# Lysine--tRNA ligase (KARS1), Canis lupus

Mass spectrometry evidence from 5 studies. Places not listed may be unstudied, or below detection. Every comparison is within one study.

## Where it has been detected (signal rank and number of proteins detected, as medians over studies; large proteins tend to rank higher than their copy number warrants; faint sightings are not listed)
MDCK cells (Canis lupus familiaris with Influenza A virus) — #200 of 1300 (1 study)
SI-6 cells (Canis lupus familiaris with Influenza A virus) — #210 of 1300 (1 study)
endothelial colony-forming cells — #520 of 7200 (1 study)
mammary tumor — #1200 of 2000 (1 study)

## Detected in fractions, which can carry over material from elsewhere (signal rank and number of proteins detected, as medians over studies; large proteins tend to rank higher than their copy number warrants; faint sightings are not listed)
dog uterine stromal cells, extracellular vesicles — #520 of 2200 (1 study)
jejunum, mucus — #740 of 3500 (1 study)
duodenum, mucus — #740 of 3300 (1 study)
ileum, mucus — #830 of 3100 (1 study)
distal colon, mucus — #1100 of 3600 (1 study)